## Arabidopsis thaliana BLP3, AT3g56130/F18O21_90

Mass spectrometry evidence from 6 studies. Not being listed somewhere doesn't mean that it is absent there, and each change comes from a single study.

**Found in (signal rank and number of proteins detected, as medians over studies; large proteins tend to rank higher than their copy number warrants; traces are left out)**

- rosette: rank 800 of 1600 (1 study)
- seed: rank 2800 of 7800 (1 study)
- mature pollen: rank 2200 of 3700 (1 study)

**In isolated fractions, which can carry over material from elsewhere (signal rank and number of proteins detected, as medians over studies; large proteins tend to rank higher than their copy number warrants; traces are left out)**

- cell suspension culture, soluble fraction: rank 700 of 6000 (1 study)

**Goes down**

- imbibed (48 h) vs freshly harvested seeds, polysomal fraction [seeds of Arabidopsis thaliana accession Col-0]: 7.9× (n=3)
- lincomycin vs untreated, in Col-0 [6-day-old Arabidopsis thaliana Col-0 seedlings]: 1.9× (n=3)
- lincomycin vs untreated, in gun1-102 mutant [6-day-old Arabidopsis thaliana gun1-102 mutant seedlings]: 2× (n=3)